Luminal-binding protein 3 (BIPE3) in Zea mays

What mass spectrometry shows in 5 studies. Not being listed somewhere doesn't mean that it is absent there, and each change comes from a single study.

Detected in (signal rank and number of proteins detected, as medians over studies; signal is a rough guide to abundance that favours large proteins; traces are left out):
* embryo  #240 of 1700 (1 study)
* root  #320 of 1600 (4 studies, 80 to 690)
* callus  #340 of 1400 (1 study)